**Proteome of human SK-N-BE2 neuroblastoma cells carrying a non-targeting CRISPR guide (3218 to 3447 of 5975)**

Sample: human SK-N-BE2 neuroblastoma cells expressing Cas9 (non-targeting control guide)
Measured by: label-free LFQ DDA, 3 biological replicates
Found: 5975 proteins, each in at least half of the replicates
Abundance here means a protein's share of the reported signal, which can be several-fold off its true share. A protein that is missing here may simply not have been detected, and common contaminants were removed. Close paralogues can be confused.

| Rank | Gene | Accession | Protein | Share (ppm) | Seen in |
| --- | --- | --- | --- | --- | --- |
| 3218 | MIA2 | Q96PC5 | Melanoma inhibitory activity protein 2 | 25 | 3/3 |
| 3219 | PRRC1 | Q96M27 | Protein PRRC1 | 25 | 3/3 |
| 3220 | HS2ST1 | Q7LGA3 | Heparan sulfate 2-O-sulfotransferase 1 | 25 | 3/3 |
| 3221 | METTL16 | Q86W50 | RNA N(6)-adenosine-methyltransferase METTL16 | 25 | 3/3 |
| 3222 | MRPS17 | Q9Y2R5 | Small ribosomal subunit protein uS17m | 25 | 3/3 |
| 3223 | ACO1 | P21399 | Cytoplasmic aconitate hydratase | 25 | 3/3 |
| 3224 | NUBP1 | P53384 | Cytosolic Fe-S cluster assembly factor NUBP1 | 25 | 3/3 |
| 3225 | PCF11 | O94913 | Pre-mRNA cleavage complex 2 protein Pcf11 | 25 | 3/3 |
| 3226 | MAP4K5 | Q9Y4K4 | Mitogen-activated protein kinase kinase kinase kinase 5 | 25 | 3/3 |
| 3227 | TUBGCP3 | Q96CW5 | Gamma-tubulin complex component 3 | 25 | 3/3 |
| 3228 | ASAH1 | Q13510 | Acid ceramidase | 25 | 3/3 |
| 3229 | MRPL32 | Q9BYC8 | Large ribosomal subunit protein bL32m | 25 | 3/3 |
| 3230 | OCRL | Q01968 | Inositol polyphosphate 5-phosphatase OCRL | 25 | 3/3 |
| 3231 | EMC7 | Q9NPA0 | Endoplasmic reticulum membrane protein complex subunit 7 | 25 | 3/3 |
| 3232 | RNGTT | O60942 | mRNA-capping enzyme | 25 | 3/3 |
| 3233 | HDGFL3 | Q9Y3E1 | Hepatoma-derived growth factor-related protein 3 | 25 | 3/3 |
| 3234 | TOM1 | O60784 | Target of Myb1 membrane trafficking protein | 25 | 3/3 |
| 3235 | TRIM2 | Q9C040 | Tripartite motif-containing protein 2 | 25 | 3/3 |
| 3236 | SCML2 | Q9UQR0 | Sex comb on midleg-like protein 2 | 25 | 3/3 |
| 3237 | RPE | Q96AT9 | Ribulose-phosphate 3-epimerase | 25 | 3/3 |
| 3238 | GET4 | Q7L5D6 | Golgi to ER traffic protein 4 homolog | 25 | 3/3 |
| 3239 | DAPK1 | P53355 | Death-associated protein kinase 1 | 25 | 3/3 |
| 3240 | SNX9 | Q9Y5X1 | Sorting nexin-9 | 25 | 3/3 |
| 3241 | KHDRBS3 | O75525 | KH domain-containing, RNA-binding, signal transduction-associated protein 3 | 25 | 3/3 |
| 3242 | SLC12A2 | P55011 | Solute carrier family 12 member 2 | 25 | 3/3 |
| 3243 | GPN1 | Q9HCN4 | GPN-loop GTPase 1 | 25 | 3/3 |
| 3244 | CDCA8 | Q53HL2 | Borealin | 25 | 3/3 |
| 3245 | GCDH | Q92947 | Glutaryl-CoA dehydrogenase, mitochondrial | 25 | 3/3 |
| 3246 | SCO1 | O75880 | Protein SCO1 homolog, mitochondrial | 25 | 3/3 |
| 3247 | IAH1 | Q2TAA2 | Isoamyl acetate-hydrolyzing esterase 1 homolog | 25 | 3/3 |
| 3248 | ARHGEF10 | O15013 | Rho guanine nucleotide exchange factor 10 | 25 | 3/3 |
| 3249 | COL5A1 | P20908 | Collagen alpha-1(V) chain | 25 | 3/3 |
| 3250 | GFUS | Q13630 | GDP-L-fucose synthase | 25 | 3/3 |
| 3251 | PITHD1 | Q9GZP4 | PITH domain-containing protein 1 | 25 | 3/3 |
| 3252 | MRPL40 | Q9NQ50 | Large ribosomal subunit protein mL40 | 25 | 3/3 |
| 3253 | PHF2 | O75151 | Lysine-specific demethylase PHF2 | 24 | 3/3 |
| 3254 | MIDEAS | Q6PJG2 | Mitotic deacetylase-associated SANT domain protein | 24 | 3/3 |
| 3255 | ZNF318 | Q5VUA4 | Zinc finger protein 318 | 24 | 3/3 |
| 3256 | ENG | P17813 | Endoglin | 24 | 3/3 |
| 3257 | RPUSD2 | Q8IZ73 | Pseudouridylate synthase RPUSD2 | 24 | 3/3 |
| 3258 | LRRC41 | Q15345 | Leucine-rich repeat-containing protein 41 | 24 | 3/3 |
| 3259 | RNASEH2A | O75792 | Ribonuclease H2 subunit A | 24 | 3/3 |
| 3260 | FECH | P22830 | Ferrochelatase, mitochondrial | 24 | 3/3 |
| 3261 | P3H4 | Q92791 | Endoplasmic reticulum protein SC65 | 24 | 3/3 |
| 3262 | LAMTOR4 | Q0VGL1 | Ragulator complex protein LAMTOR4 | 24 | 3/3 |
| 3263 | TMEM70 | Q9BUB7 | Transmembrane protein 70, mitochondrial | 24 | 3/3 |
| 3264 | SRFBP1 | Q8NEF9 | Serum response factor-binding protein 1 | 24 | 3/3 |
| 3265 | URI1 | O94763 | Unconventional prefoldin RPB5 interactor 1 | 24 | 3/3 |
| 3266 | TOPBP1 | Q92547 | DNA topoisomerase 2-binding protein 1 | 24 | 3/3 |
| 3267 | ASCC1 | Q8N9N2 | Activating signal cointegrator 1 complex subunit 1 | 24 | 3/3 |
| 3268 | COQ9 | O75208 | Ubiquinone biosynthesis protein COQ9, mitochondrial | 24 | 3/3 |
| 3269 | SDF2L1 | Q9HCN8 | Stromal cell-derived factor 2-like protein 1 | 24 | 3/3 |
| 3270 | DLGAP4 | Q9Y2H0 | Disks large-associated protein 4 | 24 | 3/3 |
| 3271 | DCLK1 | O15075 | Serine/threonine-protein kinase DCLK1 | 24 | 3/3 |
| 3272 | TCP11L1 | Q9NUJ3 | T-complex protein 11-like protein 1 | 24 | 3/3 |
| 3273 | PRKCI | P41743 | Protein kinase C iota type | 24 | 3/3 |
| 3274 | FSD1 | Q9BTV5 | Fibronectin type III and SPRY domain-containing protein 1 | 24 | 3/3 |
| 3275 | CDYL | Q9Y232 | Chromodomain Y-like protein | 24 | 3/3 |
| 3276 | SMG8 | Q8ND04 | Nonsense-mediated mRNA decay factor SMG8 | 24 | 3/3 |
| 3277 | PPP1R13B | Q96KQ4 | Apoptosis-stimulating of p53 protein 1 | 24 | 3/3 |
| 3278 | BCS1L | Q9Y276 | Mitochondrial chaperone BCS1 | 24 | 3/3 |
| 3279 | ARHGEF12 | Q9NZN5 | Rho guanine nucleotide exchange factor 12 | 24 | 3/3 |
| 3280 | GATA2 | P23769 | Endothelial transcription factor GATA-2 | 24 | 3/3 |
| 3281 | ZNF22 | P17026 | Zinc finger protein 22 | 24 | 3/3 |
| 3282 | DDX55 | Q8NHQ9 | ATP-dependent RNA helicase DDX55 | 24 | 3/3 |
| 3283 | MED27 | Q6P2C8 | Mediator of RNA polymerase II transcription subunit 27 | 24 | 3/3 |
| 3284 | NDUFS7 | O75251 | NADH dehydrogenase [ubiquinone] iron-sulfur protein 7, mitochondrial | 24 | 3/3 |
| 3285 | PPP6R1 | Q9UPN7 | Serine/threonine-protein phosphatase 6 regulatory subunit 1 | 24 | 3/3 |
| 3286 | COLEC11 | Q9BWP8 | Collectin-11 | 24 | 3/3 |
| 3287 | PEF1 | Q9UBV8 | Peflin | 24 | 3/3 |
| 3288 | EZH2 | Q15910 | Histone-lysine N-methyltransferase EZH2 | 24 | 3/3 |
| 3289 | LRCH1 | Q9Y2L9 | Leucine-rich repeat and calponin homology domain-containing protein 1 | 24 | 3/3 |
| 3290 | DPP7 | Q9UHL4 | Dipeptidyl peptidase 2 | 24 | 3/3 |
| 3291 | PI4KB | Q9UBF8 | Phosphatidylinositol 4-kinase beta | 24 | 3/3 |
| 3292 | WASF1 | Q92558 | Actin-binding protein WASF1 | 24 | 3/3 |
| 3293 | SUPT4H1 | P63272 | Transcription elongation factor SPT4 | 24 | 3/3 |
| 3294 | SEC11A | P67812 | Signal peptidase complex catalytic subunit SEC11A | 24 | 3/3 |
| 3295 | MRPL33 | O75394 | Large ribosomal subunit protein bL33m | 24 | 3/3 |
| 3296 | NT5C3A | Q9H0P0 | Cytosolic 5'-nucleotidase 3A | 24 | 3/3 |
| 3297 | WDR55 | Q9H6Y2 | WD repeat-containing protein 55 | 24 | 3/3 |
| 3298 | ESYT2 | A0FGR8 | Extended synaptotagmin-2 | 24 | 3/3 |
| 3299 | HYPK | Q9NX55 | Huntingtin-interacting protein K | 24 | 3/3 |
| 3300 | VAC14 | Q08AM6 | Protein VAC14 homolog | 24 | 3/3 |
| 3301 | MARCHF5 | Q9NX47 | E3 ubiquitin-protein ligase MARCHF5 | 23 | 3/3 |
| 3302 | TBX3 | O15119 | T-box transcription factor TBX3 | 23 | 3/3 |
| 3303 | HAND2 | P61296 | Heart- and neural crest derivatives-expressed protein 2 | 23 | 3/3 |
| 3304 | BAIAP2 | Q9UQB8 | BAR/IMD domain-containing adapter protein 2 | 23 | 3/3 |
| 3305 | SP3 | Q02447 | Transcription factor Sp3 | 23 | 3/3 |
| 3306 | UBE2G1 | P62253 | Ubiquitin-conjugating enzyme E2 G1 | 23 | 3/3 |
| 3307 | ATF7IP | Q6VMQ6 | Activating transcription factor 7-interacting protein 1 | 23 | 3/3 |
| 3308 | SLC35B2 | Q8TB61 | Adenosine 3'-phospho 5'-phosphosulfate transporter 1 | 23 | 3/3 |
| 3309 | DMD | P11532 | Dystrophin | 23 | 3/3 |
| 3310 | IDH3G | P51553 | Isocitrate dehydrogenase [NAD] subunit gamma, mitochondrial | 23 | 3/3 |
| 3311 | LPIN1 | Q14693 | Phosphatidate phosphatase LPIN1 | 23 | 3/3 |
| 3312 | CHMP1A | Q9HD42 | Charged multivesicular body protein 1a | 23 | 3/3 |
| 3313 | RPTOR | Q8N122 | Regulatory-associated protein of mTOR | 23 | 3/3 |
| 3314 | TCF25 | Q9BQ70 | Ribosome quality control complex subunit TCF25 | 23 | 3/3 |
| 3315 | TOMM6 | Q96B49 | Mitochondrial import receptor subunit TOM6 homolog | 23 | 3/3 |
| 3316 | TCF20 | Q9UGU0 | Transcription factor 20 | 23 | 3/3 |
| 3317 | KIN | O60870 | DNA/RNA-binding protein KIN17 | 23 | 3/3 |
| 3318 | BRK1 | Q8WUW1 | Protein BRICK1 | 23 | 3/3 |
| 3319 | ARHGAP5 | Q13017 | Rho GTPase-activating protein 5 | 23 | 3/3 |
| 3320 | TMCO1 | Q9UM00 | Calcium load-activated calcium channel | 23 | 3/3 |
| 3321 | NAA35 | Q5VZE5 | N-alpha-acetyltransferase 35, NatC auxiliary subunit | 23 | 3/3 |
| 3322 | FAH | P16930 | Fumarylacetoacetase | 23 | 3/3 |
| 3323 | GTF2H1 | P32780 | General transcription factor IIH subunit 1 | 23 | 3/3 |
| 3324 | URB2 | Q14146 | Unhealthy ribosome biogenesis protein 2 homolog | 23 | 3/3 |
| 3325 | MCC | P23508 | Colorectal mutant cancer protein | 23 | 3/3 |
| 3326 | TMOD2 | G5EA42 | Tropomodulin 2 | 23 | 3/3 |
| 3327 | COL6A6 | A6NMZ7 | Collagen alpha-6(VI) chain | 23 | 3/3 |
| 3328 | UBE2R2 | Q712K3 | Ubiquitin-conjugating enzyme E2 R2 | 23 | 3/3 |
| 3329 | STX18 | Q9P2W9 | Syntaxin-18 | 23 | 3/3 |
| 3330 | FBXO30 | Q8TB52 | F-box only protein 30 | 23 | 3/3 |
| 3331 | PM20D2 | Q8IYS1 | Xaa-Arg dipeptidase | 23 | 3/3 |
| 3332 | UBR1 | Q8IWV7 | E3 ubiquitin-protein ligase UBR1 | 23 | 3/3 |
| 3333 | SAMHD1 | Q9Y3Z3 | Deoxynucleoside triphosphate triphosphohydrolase SAMHD1 | 23 | 3/3 |
| 3334 | SIPA1L2 | Q9P2F8 | Signal-induced proliferation-associated 1-like protein 2 | 23 | 3/3 |
| 3335 | EFL1 | Q7Z2Z2 | Elongation factor-like GTPase 1 | 23 | 3/3 |
| 3336 | NAA20 | P61599 | N-alpha-acetyltransferase 20 | 23 | 3/3 |
| 3337 | UPF3B | Q9BZI7 | Regulator of nonsense transcripts 3B | 23 | 3/3 |
| 3338 | AFF4 | Q9UHB7 | AF4/FMR2 family member 4 | 23 | 3/3 |
| 3339 | SWAP70 | Q9UH65 | Switch-associated protein 70 | 23 | 3/3 |
| 3340 | ECSIT | Q9BQ95 | Evolutionarily conserved signaling intermediate in Toll pathway, mitochondrial | 23 | 3/3 |
| 3341 | AKR1D1 | P51857 | Aldo-keto reductase family 1 member D1 | 23 | 3/3 |
| 3342 | SIRT1 | Q96EB6 | NAD-dependent protein deacetylase sirtuin-1 | 23 | 3/3 |
| 3343 | GSTT2B/GSTT2 | P0CG30 | Glutathione S-transferase theta-2B | 23 | 3/3 |
| 3344 | PIK3C2B | O00750 | Phosphatidylinositol 4-phosphate 3-kinase C2 domain-containing subunit beta | 23 | 2/3 |
| 3345 | CBR3 | O75828 | Carbonyl reductase [NADPH] 3 | 23 | 3/3 |
| 3346 | CIC | Q96RK0 | Protein capicua homolog | 23 | 3/3 |
| 3347 | MEIS1/MEIS2 | O00470 | Homeobox protein Meis1 | 23 | 3/3 |
| 3348 | EXOC5 | O00471 | Exocyst complex component 5 | 23 | 3/3 |
| 3349 | CCDC25 | Q86WR0 | Coiled-coil domain-containing protein 25 | 23 | 3/3 |
| 3350 | INTS5 | Q6P9B9 | Integrator complex subunit 5 | 23 | 3/3 |
| 3351 | ALKBH5 | Q6P6C2 | RNA demethylase ALKBH5 | 23 | 3/3 |
| 3352 | PATZ1 | Q9HBE1 | POZ-, AT hook-, and zinc finger-containing protein 1 | 23 | 3/3 |
| 3353 | AKAP17A | Q02040 | A-kinase anchor protein 17A | 23 | 3/3 |
| 3354 | ZNF593 | O00488 | Zinc finger protein 593 | 23 | 3/3 |
| 3355 | USP8 | P40818 | Ubiquitin carboxyl-terminal hydrolase 8 | 23 | 3/3 |
| 3356 | EBP | Q15125 | 3-beta-hydroxysteroid-Delta(8),Delta(7)-isomerase | 23 | 3/3 |
| 3357 | DOHH | Q9BU89 | Deoxyhypusine hydroxylase | 23 | 3/3 |
| 3358 | SSBP2 | P81877 | Single-stranded DNA-binding protein 2 | 22 | 3/3 |
| 3359 | TMEM126A | Q9H061 | Transmembrane protein 126A | 22 | 3/3 |
| 3360 | ADAM10 | O14672 | Disintegrin and metalloproteinase domain-containing protein 10 | 22 | 3/3 |
| 3361 | SIGMAR1 | Q99720 | Sigma non-opioid intracellular receptor 1 | 22 | 3/3 |
| 3362 | NDUFAF7 | Q7L592 | Protein arginine methyltransferase NDUFAF7, mitochondrial | 22 | 3/3 |
| 3363 | AGA | P20933 | N(4)-(beta-N-acetylglucosaminyl)-L-asparaginase | 22 | 3/3 |
| 3364 | SNX4 | O95219 | Sorting nexin-4 | 22 | 3/3 |
| 3365 | COX17 | Q14061 | Cytochrome c oxidase copper chaperone | 22 | 3/3 |
| 3366 | PACSIN3 | Q9UKS6 | Protein kinase C and casein kinase substrate in neurons protein 3 | 22 | 3/3 |
| 3367 | PIBF1 | Q8WXW3 | Progesterone-induced-blocking factor 1 | 22 | 3/3 |
| 3368 | PSMG2 | Q969U7 | Proteasome assembly chaperone 2 | 22 | 3/3 |
| 3369 | P4HA2 | O15460 | Prolyl 4-hydroxylase subunit alpha-2 | 22 | 3/3 |
| 3370 | NHERF1 | O14745 | Na(+)/H(+) exchange regulatory cofactor NHE-RF1 | 22 | 3/3 |
| 3371 | AGPAT5 | Q9NUQ2 | 1-acyl-sn-glycerol-3-phosphate acyltransferase epsilon | 22 | 3/3 |
| 3372 | WIPF1 | O43516 | WAS/WASL-interacting protein family member 1 | 22 | 3/3 |
| 3373 | MRI1 | Q9BV20 | Methylthioribose-1-phosphate isomerase | 22 | 3/3 |
| 3374 | SPOUT1 | Q5T280 | 28S rRNA (uridine-N(3))-methyltransferase | 22 | 3/3 |
| 3375 | NDUFB8 | O95169 | NADH dehydrogenase [ubiquinone] 1 beta subcomplex subunit 8, mitochondrial | 22 | 3/3 |
| 3376 | NSMCE3 | Q96MG7 | Non-structural maintenance of chromosomes element 3 homolog | 22 | 3/3 |
| 3377 | USP3 | Q9Y6I4 | Ubiquitin carboxyl-terminal hydrolase 3 | 22 | 3/3 |
| 3378 | VMP1 | Q96GC9 | Vacuole membrane protein 1 | 22 | 3/3 |
| 3379 | DBT | P11182 | Lipoamide acyltransferase component of branched-chain alpha-keto acid dehydrogenase complex, mitochondrial | 22 | 3/3 |
| 3380 | NFKB1 | P19838 | Nuclear factor NF-kappa-B p105 subunit | 22 | 3/3 |
| 3381 | AGAP3 | Q96P47 | Arf-GAP with GTPase, ANK repeat and PH domain-containing protein 3 | 22 | 3/3 |
| 3382 | PCBP3 | P57721 | Poly(rC)-binding protein 3 | 22 | 3/3 |
| 3383 | KMT2D | O14686 | Histone-lysine N-methyltransferase 2D | 22 | 3/3 |
| 3384 | BUB1B | O60566 | Mitotic checkpoint serine/threonine-protein kinase BUB1 beta | 22 | 3/3 |
| 3385 | GDAP1 | Q8TB36 | Ganglioside-induced differentiation-associated protein 1 | 22 | 3/3 |
| 3386 | EHBP1 | Q8NDI1 | EH domain-binding protein 1 | 22 | 3/3 |
| 3387 | TCF4 | P15884 | Transcription factor 4 | 22 | 3/3 |
| 3388 | CASK | O14936 | Peripheral plasma membrane protein CASK | 22 | 3/3 |
| 3389 | NFIC | P08651 | Nuclear factor 1 C-type | 22 | 3/3 |
| 3390 | SPTLC2 | O15270 | Serine palmitoyltransferase 2 | 22 | 3/3 |
| 3391 | ARL2 | P36404 | ADP-ribosylation factor-like protein 2 | 22 | 3/3 |
| 3392 | CCDC134 | Q9H6E4 | Coiled-coil domain-containing protein 134 | 22 | 3/3 |
| 3393 | SLC39A10 | Q9ULF5 | Zinc transporter ZIP10 | 22 | 3/3 |
| 3394 | MICOS10 | Q5TGZ0 | MICOS complex subunit MIC10 | 22 | 3/3 |
| 3395 | AP3S1 | Q92572 | AP-3 complex subunit sigma-1 | 22 | 3/3 |
| 3396 | KLC4 | Q9NSK0 | Kinesin light chain 4 | 22 | 3/3 |
| 3397 | PDLIM1 | O00151 | PDZ and LIM domain protein 1 | 22 | 3/3 |
| 3398 | RABEP1 | Q15276 | Rab GTPase-binding effector protein 1 | 22 | 3/3 |
| 3399 | TAF10 | Q12962 | Transcription initiation factor TFIID subunit 10 | 22 | 3/3 |
| 3400 | MRPS15 | P82914 | Small ribosomal subunit protein uS15m | 22 | 3/3 |
| 3401 | UNK | Q9C0B0 | RING finger protein unkempt homolog | 22 | 3/3 |
| 3402 | NADK2 | Q4G0N4 | NAD kinase 2, mitochondrial | 22 | 3/3 |
| 3403 | STX12 | Q86Y82 | Syntaxin-12 | 22 | 3/3 |
| 3404 | HMMR | O75330 | Hyaluronan mediated motility receptor | 22 | 3/3 |
| 3405 | MMGT1 | Q8N4V1 | ER membrane protein complex subunit 5 | 22 | 3/3 |
| 3406 | ARMC1 | Q9NVT9 | Armadillo repeat-containing protein 1 | 22 | 3/3 |
| 3407 | TTC5 | Q8N0Z6 | Tetratricopeptide repeat protein 5 | 22 | 3/3 |
| 3408 | MTIF2 | P46199 | Translation initiation factor IF-2, mitochondrial | 22 | 3/3 |
| 3409 | NDUFAF4 | Q9P032 | NADH dehydrogenase [ubiquinone] 1 alpha subcomplex assembly factor 4 | 22 | 3/3 |
| 3410 | VPS36 | Q86VN1 | Vacuolar protein-sorting-associated protein 36 | 22 | 3/3 |
| 3411 | MAPKAPK2 | P49137 | MAP kinase-activated protein kinase 2 | 22 | 3/3 |
| 3412 | CIAO1 | O76071 | Probable cytosolic iron-sulfur protein assembly protein CIAO1 | 22 | 3/3 |
| 3413 | WDR4 | P57081 | tRNA (guanine-N(7)-)-methyltransferase non-catalytic subunit WDR4 | 22 | 3/3 |
| 3414 | UNC119B | A6NIH7 | Protein unc-119 homolog B | 22 | 3/3 |
| 3415 | DOCK1 | Q14185 | Dedicator of cytokinesis protein 1 | 22 | 3/3 |
| 3416 | SNAPIN | O95295 | SNARE-associated protein Snapin | 21 | 3/3 |
| 3417 | PTGR1 | Q14914 | Prostaglandin reductase 1 | 21 | 3/3 |
| 3418 | ZGPAT | Q8N5A5 | Zinc finger CCCH-type with G patch domain-containing protein | 21 | 3/3 |
| 3419 | CXXC1 | Q9P0U4 | CXXC-type zinc finger protein 1 | 21 | 3/3 |
| 3420 | ARPC5L | Q9BPX5 | Actin-related protein 2/3 complex subunit 5-like protein | 21 | 3/3 |
| 3421 | TSSC4 | Q9Y5U2 | U5 small nuclear ribonucleoprotein TSSC4 | 21 | 3/3 |
| 3422 | ALG2 | Q9H553 | Alpha-1,3/1,6-mannosyltransferase ALG2 | 21 | 3/3 |
| 3423 | WASHC4 | Q2M389 | WASH complex subunit 4 | 21 | 3/3 |
| 3424 | RANBP6 | O60518 | Ran-binding protein 6 | 21 | 3/3 |
| 3425 | DLGAP5 | Q15398 | Disks large-associated protein 5 | 21 | 3/3 |
| 3426 | MRPS12 | O15235 | Small ribosomal subunit protein uS12m | 21 | 3/3 |
| 3427 | MRFAP1 | Q9Y605 | MORF4 family-associated protein 1 | 21 | 3/3 |
| 3428 | KIF18B | Q86Y91 | Kinesin-like protein KIF18B | 21 | 3/3 |
| 3429 | NIT1 | Q86X76 | Deaminated glutathione amidase | 21 | 3/3 |
| 3430 | UBE2E2 | Q96LR5 | Ubiquitin-conjugating enzyme E2 E2 | 21 | 3/3 |
| 3431 | PNKP | Q96T60 | Bifunctional polynucleotide phosphatase/kinase | 21 | 3/3 |
| 3432 | COA6 | Q5JTJ3 | Cytochrome c oxidase assembly factor 6 homolog | 21 | 3/3 |
| 3433 | FLYWCH2 | Q96CP2 | FLYWCH family member 2 | 21 | 3/3 |
| 3434 | BCKDHB | P21953 | 2-oxoisovalerate dehydrogenase subunit beta, mitochondrial | 21 | 3/3 |
| 3435 | EMC8 | O43402 | ER membrane protein complex subunit 8 | 21 | 3/3 |
| 3436 | PAIP2 | Q9BPZ3 | Polyadenylate-binding protein-interacting protein 2 | 21 | 3/3 |
| 3437 | MED23 | Q9ULK4 | Mediator of RNA polymerase II transcription subunit 23 | 21 | 3/3 |
| 3438 | RSRC2 | Q7L4I2 | Arginine/serine-rich coiled-coil protein 2 | 21 | 3/3 |
| 3439 | PCCA | P05165 | Propionyl-CoA carboxylase alpha chain, mitochondrial | 21 | 3/3 |
| 3440 | SRGAP2 | O75044 | SLIT-ROBO Rho GTPase-activating protein 2 | 21 | 3/3 |
| 3441 | ERGIC3 | Q9Y282 | Endoplasmic reticulum-Golgi intermediate compartment protein 3 | 21 | 3/3 |
| 3442 | ZNF644 | Q9H582 | Zinc finger protein 644 | 21 | 3/3 |
| 3443 | PRC1 | O43663 | Protein regulator of cytokinesis 1 | 21 | 3/3 |
| 3444 | DAD1 | P61803 | Dolichyl-diphosphooligosaccharide--protein glycosyltransferase subunit DAD1 | 21 | 3/3 |
| 3445 | GGA1 | Q9UJY5 | ADP-ribosylation factor-binding protein GGA1 | 21 | 3/3 |
| 3446 | BUD23 | O43709 | 18S rRNA (guanine-N(7))-methyltransferase | 21 | 3/3 |
| 3447 | GAMT | Q14353 | Guanidinoacetate N-methyltransferase | 21 | 3/3 |